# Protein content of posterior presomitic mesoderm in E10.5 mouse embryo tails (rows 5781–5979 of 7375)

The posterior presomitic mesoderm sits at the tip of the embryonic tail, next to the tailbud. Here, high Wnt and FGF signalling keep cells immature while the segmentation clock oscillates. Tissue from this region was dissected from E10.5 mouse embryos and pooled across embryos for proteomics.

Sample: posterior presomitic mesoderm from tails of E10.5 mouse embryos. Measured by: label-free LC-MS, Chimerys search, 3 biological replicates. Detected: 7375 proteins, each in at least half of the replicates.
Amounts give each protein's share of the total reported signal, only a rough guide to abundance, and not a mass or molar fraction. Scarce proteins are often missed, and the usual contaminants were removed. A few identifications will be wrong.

5781. Gpc2 (Glypican-2) [2.8 ppm]
5782. Tbc1d25 (TBC1 domain family member 25) [2.8 ppm]
5783. Coq5 (2-methoxy-6-polyprenyl-1,4-benzoquinol methylase, mitochondrial) [2.7 ppm]
5784. Aamdc (Mth938 domain-containing protein) [2.7 ppm]
5785. Wdtc1 (WD and tetratricopeptide repeats protein 1) [2.7 ppm]
5786. Tex9 (Testis-expressed protein 9) [2.7 ppm]
5787. Ei24 (Etoposide induced 2.4 mRNA) [2.7 ppm]
5788. Ift81 (Intraflagellar transport protein 81 homolog) [2.7 ppm]
5789. Acy3 (N-acyl-aromatic-L-amino acid amidohydrolase (carboxylate-forming)) [2.7 ppm]
5790. Dnttip1 (Deoxynucleotidyltransferase terminal-interacting protein 1) [2.7 ppm]
5791. Hsf1 (Heat shock transcription factor 1 gammaalpha isoform) [2.7 ppm]
5792. Wdr54 (WD repeat-containing protein 54) [2.7 ppm]
5793. Alg10b (Dol-P-Glc:Glc(2)Man(9)GlcNAc(2)-PP-Dol alpha-1,2-glucosyltransferase) [2.7 ppm]
5794. Cuta (Protein CutA) [2.7 ppm]
5795. Apbb1 (Amyloid beta A4 precursor protein-binding family B member 1) [2.7 ppm]
5796. Gpr108 (Protein GPR108) [2.7 ppm]
5797. Pcmtd1 (Protein-L-isoaspartate (D-aspartate) O-methyltransferase domain containing 1) [2.7 ppm]
5798. Retreg3 (Reticulophagy regulator 3) [2.7 ppm]
5799. Mmadhc (Cobalamin trafficking protein CblD) [2.7 ppm]
5800. Mbtd1 (MBT domain-containing protein 1) [2.7 ppm]
5801. Cfap298 (Cilia- and flagella-associated protein 298) [2.7 ppm]
5802. Fut8 (Alpha-(1,6)-fucosyltransferase) [2.7 ppm]
5803. Uprt (Uracil phosphoribosyltransferase homolog) [2.7 ppm]
5804. Zfx (Zinc finger X-chromosomal protein) [2.7 ppm]
5805. Tbp (TATA box binding protein, isoform CRA_a) [2.7 ppm]
5806. Gorasp1 (Putative uncharacterized protein) [2.7 ppm]
5807. Hectd3 (E3 ubiquitin-protein ligase HECTD3) [2.7 ppm]
5808. Cdc42ep5 (Cdc42 effector protein 5) [2.7 ppm]
5809. Mark1 (Non-specific serine/threonine protein kinase) [2.7 ppm]
5810. Brd9 (Bromodomain-containing protein 9) [2.7 ppm]
5811. Churc1 (Protein Churchill) [2.7 ppm]
5812. Atp6ap1 (MFLJ00383 protein) [2.7 ppm]
5813. Rapgef6 (Rap guanine nucleotide exchange factor (GEF) 6) [2.7 ppm]
5814. Mmaa (Methylmalonic aciduria type A homolog, mitochondrial) [2.7 ppm]
5815. Ulk2 (Putative uncharacterized protein) [2.7 ppm]
5816. Myo19 (Unconventional myosin-XIX) [2.7 ppm]
5817. Pinx1 (PIN2/TERF1-interacting telomerase inhibitor 1) [2.7 ppm]
5818. Oxr1 (Oxidation resistance protein 1) [2.7 ppm]
5819. Rabl3 (Rab-like protein 3) [2.7 ppm]
5820. Bcl7c (B-cell CLL/lymphoma 7 protein family member C) [2.7 ppm]
5821. Usp30 (Ubiquitin carboxyl-terminal hydrolase 30) [2.6 ppm]
5822. Itpr1 (Inositol 1,4,5-trisphosphate-gated calcium channel ITPR1) [2.6 ppm]
5823. Ccdc61 (Centrosomal protein CCDC61) [2.6 ppm]
5824. Mgat5 (Mannoside acetylglucosaminyltransferase 5) [2.6 ppm]
5825. Fzd10 (Frizzled-10 like protein) [2.6 ppm]
5826. Slc25a15 (Putative uncharacterized protein) [2.6 ppm]
5827. Mterf4 (Transcription termination factor 4, mitochondrial) [2.6 ppm]
5828. Gaa (Lysosomal alpha-glucosidase) [2.6 ppm]
5829. Spry4 (Protein sprouty homolog 4) [2.6 ppm]
5830. Coa6 (Cytochrome c oxidase assembly factor 6 homolog) [2.6 ppm]
5831. Fchsd2 (F-BAR and double SH3 domains protein 2) [2.6 ppm]
5832. Gla (Putative uncharacterized protein) [2.6 ppm]
5833. Fundc1 (FUN14 domain-containing protein 1) [2.6 ppm]
5834. Hyal2 (Hyaluronidase) [2.6 ppm]
5835. Inpp5e (Putative uncharacterized protein) [2.6 ppm]
5836. Ptpre (Receptor-type tyrosine-protein phosphatase) [2.6 ppm]
5837. Baz1a (Bromodomain adjacent to zinc finger domain protein 1A) [2.6 ppm]
5838. Trappc9 (Trafficking protein particle complex subunit 9) [2.6 ppm]
5839. Kat5 (Histone acetyltransferase KAT5) [2.6 ppm]
5840. Chkb (Choline/ethanolamine kinase) [2.6 ppm]
5841. Sipa1l3 (Signal-induced proliferation-associated 1-like protein 3) [2.6 ppm]
5842. Ap1ar (AP1AR) [2.6 ppm]
5843. Tbpl1 (TATA box-binding protein-like 1) [2.5 ppm]
5844. Gtpbp2 (GTP-binding protein 2) [2.5 ppm]
5845. Arhgef11 (Putative uncharacterized protein) [2.5 ppm]
5846. B4galt1 (Beta-1,4-galactosyltransferase 1) [2.5 ppm]
5847. Exoc6 (Exocyst complex component) [2.5 ppm]
5848. Mrpl54 (Large ribosomal subunit protein mL54) [2.5 ppm]
5849. Fam172a (1110033M05Rik protein) [2.5 ppm]
5850. Celf2 (CUGBP Elav-like family member 2) [2.5 ppm]
5851. Wdr81 (WD repeat-containing protein 81) [2.5 ppm]
5852. Aspm (Abnormal spindle-like microcephaly-associated protein homolog) [2.5 ppm]
5853. Stx17 (Syntaxin-17) [2.5 ppm]
5854. Nudt1 (Oxidized purine nucleoside triphosphate hydrolase) [2.5 ppm]
5855. Tusc3 (Dolichyl-diphosphooligosaccharide--protein glycosyltransferase subunit TUSC3) [2.5 ppm]
5856. Cdh24 (Cadherin-24) [2.5 ppm]
5857. Galc (Galactocerebrosidase) [2.5 ppm]
5858. Fam210b (Putative uncharacterized protein) [2.5 ppm]
5859. Hspb8 (Heat shock protein beta-8) [2.5 ppm]
5860. Siva1 (Apoptosis regulatory protein Siva) [2.5 ppm]
5861. Twnk (Twinkle mtDNA helicase) [2.5 ppm]
5862. Hsdl2 (Hydroxysteroid dehydrogenase-like protein 2) [2.5 ppm]
5863. Tinf2 (Putative uncharacterized protein) [2.5 ppm]
5864. Brwd1 (Bromodomain and WD repeat-containing protein 1) [2.5 ppm]
5865. Fbxl20 (F-box/LRR-repeat protein 20) [2.5 ppm]
5866. Ephb3 (Ephrin type-B receptor 3) [2.5 ppm]
5867. Jag1 (Protein jagged-1) [2.5 ppm]
5868. Zhx2 (Zinc fingers and homeoboxes protein 2) [2.5 ppm]
5869. Rbm4b (RNA-binding protein 4B) [2.5 ppm]
5870. Vps37a (Vacuolar protein sorting-associated protein 37A) [2.5 ppm]
5871. Jak1 (Tyrosine-protein kinase) [2.5 ppm]
5872. Lrrc1 (MKIAA4018 protein) [2.5 ppm]
5873. Naglu (Naglu) [2.5 ppm]
5874. Ccdc112 (Coiled-coil domain-containing protein 112) [2.5 ppm]
5875. Kifc5b (Kinesin-like protein) [2.5 ppm]
5876. Arhgdib (Rho GDP-dissociation inhibitor 2) [2.5 ppm]
5877. Fam118a (Protein FAM118A) [2.5 ppm]
5878. Rab3a (Ras-related protein Rab-3A) [2.5 ppm]
5879. Pctp (Phosphatidylcholine transfer protein) [2.5 ppm]
5880. Setd6 (N-lysine methyltransferase SETD6) [2.5 ppm]
5881. Sp2 (Putative uncharacterized protein) [2.5 ppm]
5882. Mospd2 (Motile sperm domain-containing protein 2) [2.5 ppm]
5883. Tsen2 (tRNA-splicing endonuclease subunit Sen2) [2.4 ppm]
5884. Glce (D-glucuronyl C5-epimerase) [2.4 ppm]
5885. Srebf2 (Sterol regulatory element-binding protein 2) [2.4 ppm]
5886. Myo10 (Unconventional myosin-X) [2.4 ppm]
5887. Ccdc174 (Coiled-coil domain-containing protein 174) [2.4 ppm]
5888. Mtmr12 (Myotubularin-related protein 12) [2.4 ppm]
5889. Diaph3 (MKIAA4117 protein) [2.4 ppm]
5890. Ap4m1 (Putative uncharacterized protein) [2.4 ppm]
5891. Opa3 (Optic atrophy 3 protein homolog) [2.4 ppm]
5892. Alcam (CD166 antigen) [2.4 ppm]
5893. Vma21 (Vacuolar ATPase assembly integral membrane protein Vma21) [2.4 ppm]
5894. Nid2 (Nidogen-2) [2.4 ppm]
5895. Rnf10 (Putative uncharacterized protein) [2.4 ppm]
5896. Wdr90 (WD repeat-containing protein 90) [2.4 ppm]
5897. Fam3a (Novel protein) [2.4 ppm]
5898. Nrde2 (Nuclear exosome regulator NRDE2) [2.4 ppm]
5899. Foxb1 (Forkhead box protein B1) [2.4 ppm]
5900. Ccnc (Ccnc protein) [2.4 ppm]
5901. Mapda (N6-Methyl-AMP deaminase) [2.4 ppm]
5902. Nudt19 (Acyl-coenzyme A diphosphatase NUDT19) [2.4 ppm]
5903. Commd6 (COMM domain-containing protein 6) [2.4 ppm]
5904. 5031439G07Rik (RIKEN cDNA 5031439G07 gene) [2.4 ppm]
5905. Lrrc14 (Leucine-rich repeat-containing protein 14) [2.4 ppm]
5906. Rin2 (Ras and Rab interactor 2) [2.4 ppm]
5907. Nrp1 (Neuropilin-1) [2.4 ppm]
5908. env (Putative envelope protein) [2.4 ppm]
5909. Esam (Endothelial cell-selective adhesion molecule) [2.4 ppm]
5910. Ophn1 (Putative uncharacterized protein) [2.4 ppm]
5911. Stk25 (Putative uncharacterized protein) [2.4 ppm]
5912. Pex39 (Peroxisomal biogenesis factor 39) [2.4 ppm]
5913. Caskin2 (Caskin-2) [2.4 ppm]
5914. Iba57 (Iron-sulfur cluster assembly factor IBA57, mitochondrial) [2.4 ppm]
5915. Fam117b (Protein FAM117B) [2.4 ppm]
5916. Wdr41 (WD repeat-containing protein 41) [2.4 ppm]
5917. Tgif2 (Homeobox protein TGIF2) [2.4 ppm]
5918. Pcgf1 (Polycomb group RING finger protein 1) [2.3 ppm]
5919. Kctd17 (MCG13350, isoform CRA_b) [2.3 ppm]
5920. R3hdm1 (R3H domain-containing 1) [2.3 ppm]
5921. Ecm1 (Extracellular matrix protein 1) [2.3 ppm]
5922. Ankrd40 (Ankyrin repeat domain-containing protein 40) [2.3 ppm]
5923. Cmip (C-Maf-inducing protein) [2.3 ppm]
5924. Sphk2 (Putative uncharacterized protein) [2.3 ppm]
5925. Csnk1g1 (Casein kinase I isoform gamma-1) [2.3 ppm]
5926. Echdc2 (Enoyl-CoA hydratase domain-containing protein 2, mitochondrial) [2.3 ppm]
5927. Cep120 (Centrosomal protein of 120 kDa) [2.3 ppm]
5928. Ctnnbip1 (Beta-catenin-interacting protein 1) [2.3 ppm]
5929. Ccnl2 (Cyclin-L2) [2.3 ppm]
5930. Trmt12 (tRNA wybutosine-synthesizing protein 2 homolog) [2.3 ppm]
5931. Mtmr6 (Phosphatidylinositol-3,5-bisphosphate 3-phosphatase MTMR6) [2.3 ppm]
5932. cytb (Cytochrome b) [2.3 ppm]
5933. Garre1 (DUF4745 domain-containing protein) [2.3 ppm]
5934. Ap1m2 (AP-1 complex subunit mu-2) [2.3 ppm]
5935. OTTMUSPWKG00059374 (Irgm1) [2.3 ppm]
5936. Gprasp3 (G protein-coupled receptor associated sorting protein 3) [2.3 ppm]
5937. Klhl12 (Kelch-like protein 12) [2.3 ppm]
5938. Taf8 (Transcription initiation factor TFIID subunit 8) [2.3 ppm]
5939. Samtor (S-adenosylmethionine sensor upstream of mTORC1) [2.3 ppm]
5940. Ngrn (Neugrin) [2.3 ppm]
5941. Dip2a (Disco-interacting protein 2 homolog A) [2.3 ppm]
5942. Nars2 (Asparaginyl-tRNA synthetase) [2.3 ppm]
5943. Vps37c (Vacuolar protein sorting-associated protein 37C) [2.3 ppm]
5944. Lyrm4 (LYR motif-containing protein 4) [2.3 ppm]
5945. Bcl10 (B-cell lymphoma/leukemia 10) [2.3 ppm]
5946. Ttc13 (Tetratricopeptide repeat domain 13) [2.3 ppm]
5947. Jmjd1c (Probable JmjC domain-containing histone demethylation protein 2C) [2.3 ppm]
5948. Mgme1 (Mitochondrial genome maintenance exonuclease 1) [2.3 ppm]
5949. Pgpep1 (Pyroglutamyl-peptidase 1) [2.3 ppm]
5950. Atp9b (Probable phospholipid-transporting ATPase IIB) [2.3 ppm]
5951. Ttc14 (Tetratricopeptide repeat protein 14) [2.3 ppm]
5952. Plekhg2 (Pleckstrin homology domain-containing family G member 2) [2.3 ppm]
5953. Gpn2 (GPN-loop GTPase 2) [2.3 ppm]
5954. Zfp930 (Zinc finger protein 930) [2.3 ppm]
5955. Atp11b (Phospholipid-transporting ATPase) [2.2 ppm]
5956. Sass6 (Spindle assembly abnormal protein 6 homolog) [2.2 ppm]
5957. Lyrm2 (LYR motif-containing protein 2) [2.2 ppm]
5958. Cant1 (Soluble calcium-activated nucleotidase 1) [2.2 ppm]
5959. Maf1 (Repressor of RNA polymerase III transcription MAF1 homolog) [2.2 ppm]
5960. Phactr2 (Phosphatase and actin regulator) [2.2 ppm]
5961. Krit1 (Krev interaction trapped protein 1) [2.2 ppm]
5962. Dcaf6 (DDB1- and CUL4-associated factor 6) [2.2 ppm]
5963. Xiap (E3 ubiquitin-protein ligase XIAP) [2.2 ppm]
5964. Polr3g (DNA-directed RNA polymerase III subunit RPC7) [2.2 ppm]
5965. Nktr (NK-tumor recognition protein) [2.2 ppm]
5966. Hunk (Hunk protein) [2.2 ppm]
5967. Ccm2 (Cerebral cavernous malformations protein 2 homolog) [2.2 ppm]
5968. Usp38 (Ubiquitin carboxyl-terminal hydrolase 38) [2.2 ppm]
5969. Traf3ip1 (TRAF3-interacting protein 1) [2.2 ppm]
5970. AK157302 (CDNA sequence AK157302) [2.2 ppm]
5971. Synrg (Synergin gamma) [2.2 ppm]
5972. Sppl2a (Signal peptide peptidase-like 2A) [2.2 ppm]
5973. Siah1a (E3 ubiquitin-protein ligase SIAH1A) [2.2 ppm]
5974. Ppl (Periplakin) [2.2 ppm]
5975. Dus2 (Dihydrouridine synthase 2-like (SMM1, S. cerevisiae)) [2.2 ppm]
5976. Tsc22d1 (TSC22 domain family protein 1) [2.2 ppm]
5977. Mllt1 (Leukemia-associated protein MLLT1) [2.2 ppm]
5978. Tecpr2 (MKIAA0297 protein) [2.2 ppm]
5979. Rflnb (Refilin-B) [2.2 ppm]